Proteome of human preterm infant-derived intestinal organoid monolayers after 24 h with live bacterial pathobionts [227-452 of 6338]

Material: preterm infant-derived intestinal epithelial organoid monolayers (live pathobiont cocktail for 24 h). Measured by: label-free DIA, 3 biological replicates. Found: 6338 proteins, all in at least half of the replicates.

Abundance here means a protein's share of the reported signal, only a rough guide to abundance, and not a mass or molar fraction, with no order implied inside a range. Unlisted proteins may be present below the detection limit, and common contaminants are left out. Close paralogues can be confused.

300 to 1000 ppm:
gene,protein_name
ACAA2,"3-ketoacyl-CoA thiolase, mitochondrial"
ACO2,"Aconitate hydratase, mitochondrial"
ACOX1,Peroxisomal acyl-coenzyme A oxidase 1
ACTR2,Actin-related protein 2
ACTR3,Actin-related protein 3
AGPAT2,1-acyl-sn-glycerol-3-phosphate acyltransferase beta
AK4,"Adenylate kinase 4, mitochondrial"
AKR1B10,Aldo-keto reductase family 1 member B10
AKR7A2,Aflatoxin B1 aldehyde reductase member 2
AKR7A3,Aldo-keto reductase family 7 member A3
ALDH18A1,Delta-1-pyrroline-5-carboxylate synthase
ALDH1A2/ALDH1A1/ALDH2/…,Retinal dehydrogenase 2
ALDH2,"Aldehyde dehydrogenase, mitochondrial"
ANXA11,Annexin A11
ARCN1,Coatomer subunit delta
ARPC2,Actin-related protein 2/3 complex subunit 2
ARPC3,Actin-related protein 2/3 complex subunit 3
ATP2A2,Sarcoplasmic/endoplasmic reticulum calcium ATPase 2
ATP5F1C,"ATP synthase F(1) complex subunit gamma, mitochondrial"
ATP5ME,"ATP synthase F(0) complex subunit e, mitochondrial"
B2M,Beta-2-microglobulin
BCAP31,B-cell receptor-associated protein 31
CAPG,Macrophage-capping protein
CAPN2,Calpain-2 catalytic subunit
CAPZA1,F-actin-capping protein subunit alpha-1
CAPZB,F-actin-capping protein subunit beta
CAST,Calpastatin
CCT3,T-complex protein 1 subunit gamma
CCT4,T-complex protein 1 subunit delta
CCT8,T-complex protein 1 subunit theta
CDH1,Cadherin-1
CEACAM5,Cell adhesion molecule CEACAM5
CHCHD2,Coiled-coil-helix-coiled-coil-helix domain-containing protein 2
CLDN7,Claudin-7
CLTCL1/CLTC,Clathrin heavy chain 2
COPA,Coatomer subunit alpha
CPT2,"Carnitine O-palmitoyltransferase 2, mitochondrial"
CS,"Citrate synthase, mitochondrial"
CTNNA1,Catenin alpha-1
CTNND1,Catenin delta-1
CYC1,"Cytochrome c1, heme protein, mitochondrial"
CYCS,Cytochrome c
DDT,D-dopachrome decarboxylase
DDX39A/DDX39B,ATP-dependent RNA helicase DDX39A
DNM2,Dynamin-2
DPYSL2,Dihydropyrimidinase-related protein 2
DSG2,Desmoglein-2
DSP,Desmoplakin
DSTN,Destrin
ECHS1,"Enoyl-CoA hydratase, mitochondrial"
ECI2,Enoyl-CoA delta isomerase 2
EEF1G,Elongation factor 1-gamma
EPPK1,Epiplakin
ERLIN1,Erlin-1
ERP44,Endoplasmic reticulum resident protein 44
F11R,Junctional adhesion molecule A
FDFT1,Squalene synthase
FKBP1A,Peptidyl-prolyl cis-trans isomerase FKBP1A
GALNT3,Polypeptide N-acetylgalactosaminyltransferase 3
GDI2,Rab GDP dissociation inhibitor beta
GLUD1,"Glutamate dehydrogenase 1, mitochondrial"
GNA11,Guanine nucleotide-binding protein subunit alpha-11
GNB2,Guanine nucleotide-binding protein G(I)/G(S)/G(T) subunit beta-2
GSTM3,Glutathione S-transferase Mu 3
H2AZ1/H2AZ2,Histone H2A.Z
HK2,Hexokinase-2
HLA-A,"HLA class I histocompatibility antigen, A alpha chain"
HNRNPA1,Heterogeneous nuclear ribonucleoprotein A1
HSD17B11,Estradiol 17-beta-dehydrogenase 11
HSD17B4,Peroxisomal multifunctional enzyme type 2
HYOU1,Hypoxia up-regulated protein 1
IDI1,Isopentenyl-diphosphate Delta-isomerase 1
IQGAP1,Ras GTPase-activating-like protein IQGAP1
JUP,Junction plakoglobin
KPNB1,Importin subunit beta-1
LAMC1,Laminin subunit gamma-1
LGALS3BP,Galectin-3-binding protein
LIMA1,LIM domain and actin-binding protein 1
LRPPRC,"Leucine-rich PPR motif-containing protein, mitochondrial"
LSS,Lanosterol synthase
MISP,Mitotic interactor and substrate of PLK1
MSMO1,Methylsterol monooxygenase 1
MUC13,Mucin-13
MVD,Diphosphomevalonate decarboxylase
NMES1,Normal mucosa of esophagus-specific gene 1 protein
PAFAH1B2,Platelet-activating factor acetylhydrolase IB subunit alpha2
PCBP1,Poly(rC)-binding protein 1
PCK1,"Phosphoenolpyruvate carboxykinase, cytosolic [GTP]"
PCK2,"Phosphoenolpyruvate carboxykinase [GTP], mitochondrial"
PDCD6IP,Programmed cell death 6-interacting protein
PDLIM1,PDZ and LIM domain protein 1
PFKL,"ATP-dependent 6-phosphofructokinase, liver type"
PGLS,6-phosphogluconolactonase
PHB1,Prohibitin 1
PHB2,Prohibitin-2
PHGDH,D-3-phosphoglycerate dehydrogenase
PKP3,Plakophilin-3
PLEC,Plectin
PNP,Purine nucleoside phosphorylase
PPA1,Inorganic pyrophosphatase
PPA2,"Inorganic pyrophosphatase 2, mitochondrial"
PRXL2A,Peroxiredoxin-like 2A
PSMB2,Proteasome subunit beta type-2
PSMC6,26S proteasome regulatory subunit 10B
PSME1,Proteasome activator complex subunit 1
PTBP1,Polypyrimidine tract-binding protein 1
PTGES3,Prostaglandin E synthase 3
RAB11A/RAB11B,Ras-related protein Rab-11A
RAB1A,Ras-related protein Rab-1A
RAB7A,Ras-related protein Rab-7a
RACK1,Small ribosomal subunit protein RACK1
RBP2,Retinol-binding protein 2
RPL11,Large ribosomal subunit protein uL5
RPL12,Large ribosomal subunit protein uL11
RPL14,Large ribosomal subunit protein eL14
RPL18,Large ribosomal subunit protein eL18
RPL23,Large ribosomal subunit protein uL14
RPL27A,Large ribosomal subunit protein uL15
RPL31,Large ribosomal subunit protein eL31
RPL35A,Large ribosomal subunit protein eL33
RPL36A/RPL36AL,Large ribosomal subunit protein eL42
RPL4,Large ribosomal subunit protein uL4
RPL7,Large ribosomal subunit protein uL30
RPL7A,Large ribosomal subunit protein eL8
RPL8,Large ribosomal subunit protein uL2
RPLP0,Large ribosomal subunit protein uL10
RPN2,Dolichyl-diphosphooligosaccharide--protein glycosyltransferase subunit 2
RPS10,Small ribosomal subunit protein eS10
RPS13,Small ribosomal subunit protein uS15
RPS15A,Small ribosomal subunit protein uS8
RPS18,Small ribosomal subunit protein uS13
RPS2,Small ribosomal subunit protein uS5
RPS21,Small ribosomal subunit protein eS21
RPS23,Small ribosomal subunit protein uS12
RPS25,Small ribosomal subunit protein eS25
RPS26,Small ribosomal subunit protein eS26
RPS3,Small ribosomal subunit protein uS3
RPS3A,Small ribosomal subunit protein eS1
RPS4X,"Small ribosomal subunit protein eS4, X isoform"
RPS5,Small ribosomal subunit protein uS7
RPS6,Small ribosomal subunit protein eS6
RPS7,Small ribosomal subunit protein eS7
RPS8,Small ribosomal subunit protein eS8
RTN3,Reticulon-3
RTN4,Reticulon-4
SDHB,"Succinate dehydrogenase [ubiquinone] iron-sulfur subunit, mitochondrial"
SFN,14-3-3 protein sigma
SI,"Sucrase-isomaltase, intestinal"
SKP1,S-phase kinase-associated protein 1
SNRPE,Small nuclear ribonucleoprotein E
SOD1,Superoxide dismutase [Cu-Zn]
SPTAN1,"Spectrin alpha chain, non-erythrocytic 1"
SPTBN1,"Spectrin beta chain, non-erythrocytic 1"
SQOR,"Sulfide:quinone oxidoreductase, mitochondrial"
SRI,Sorcin
SSR4,Translocon-associated protein subunit delta
SULT1A1/SULT1A2,Sulfotransferase 1A1
SULT1A3/SULT1A4,Sulfotransferase 1A3
TAPBP,Tapasin
TCP1,T-complex protein 1 subunit alpha
TECR,Very-long-chain enoyl-CoA reductase
TKFC,Triokinase/FMN cyclase
TM9SF3,Transmembrane 9 superfamily member 3
TMED10,Transmembrane emp24 domain-containing protein 10
TMEM43,Transmembrane protein 43
TPM4,Tropomyosin alpha-4 chain
TPMT,Thiopurine S-methyltransferase
TSPO,Translocator protein
TUFM,"Elongation factor Tu, mitochondrial"
TXNDC17,Thioredoxin domain-containing protein 17
UBA1,Ubiquitin-like modifier-activating enzyme 1
UGP2,UTP--glucose-1-phosphate uridylyltransferase
UQCRC2,"Cytochrome b-c1 complex subunit 2, mitochondrial"
UQCRFS1,"Cytochrome b-c1 complex subunit Rieske, mitochondrial"
VAPA,Vesicle-associated membrane protein-associated protein A
VDAC3,Non-selective voltage-gated ion channel VDAC3
WDR1,WD repeat-containing protein 1
XPNPEP3,Xaa-Pro aminopeptidase 3
XRCC5,X-ray repair cross-complementing protein 5
YWHAQ,14-3-3 protein theta

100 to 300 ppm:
gene,protein
ACAA1,"3-ketoacyl-CoA thiolase, peroxisomal"
ACSS2,"Acetyl-coenzyme A synthetase, cytoplasmic"
ACTBL2,Beta-actin-like protein 2
ANP32A,Acidic leucine-rich nuclear phosphoprotein 32 family member A
ATP1B3,Sodium/potassium-transporting ATPase subunit beta-3
BLVRB,Flavin reductase (NADPH)
CALM1/CALM2/CALM3,Calmodulin-1
CAMK2D,Calcium/calmodulin-dependent protein kinase type II subunit delta
CAND1,Cullin-associated NEDD8-dissociated protein 1
CAPNS1,Calpain small subunit 1
COX4I1,"Cytochrome c oxidase subunit 4 isoform 1, mitochondrial"
COX6C,Cytochrome c oxidase subunit 6C
DLST,"Dihydrolipoyllysine-residue succinyltransferase component of 2-oxoglutarate dehydrogenase complex, mitochondrial"
EFHD2,EF-hand domain-containing protein D2
GLO1,Lactoylglutathione lyase
GMDS,"GDP-mannose 4,6 dehydratase"
GOT1,"Aspartate aminotransferase, cytoplasmic"
HNRNPD,Heterogeneous nuclear ribonucleoprotein D0
ITGB1,Integrin beta-1
NSDHL,"Sterol-4-alpha-carboxylate 3-dehydrogenase, decarboxylating"
PCYOX1,Prenylcysteine oxidase 1
PLIN3,Perilipin-3
POR,NADPH--cytochrome P450 reductase
PPP2CB/PPP2CA,Serine/threonine-protein phosphatase 2A catalytic subunit beta isoform
PSMB1,Proteasome subunit beta type-1
PSME2,Proteasome activator complex subunit 2
QPRT,Nicotinate-nucleotide pyrophosphorylase [carboxylating]
RAC1,Ras-related C3 botulinum toxin substrate 1
RPL28,Large ribosomal subunit protein eL28
RPL36,Large ribosomal subunit protein eL36
RPL5,Large ribosomal subunit protein uL18
RPS14,Small ribosomal subunit protein uS11
S100A14,Protein S100-A14
SCD,Stearoyl-CoA desaturase
SEC22B,Vesicle-trafficking protein SEC22b
SLC11A2,Natural resistance-associated macrophage protein 2
SLC16A3,Monocarboxylate transporter 4
SRSF3,Serine/arginine-rich splicing factor 3
SSR1,Translocon-associated protein subunit alpha
STIP1,Stress-induced-phosphoprotein 1
TPM3,Tropomyosin alpha-3 chain
TTC38,Tetratricopeptide repeat protein 38
TUBB2A,Tubulin beta-2A chain
UBE2L3,Ubiquitin-conjugating enzyme E2 L3
UQCRC1,"Cytochrome b-c1 complex subunit 1, mitochondrial"
VCL,Vinculin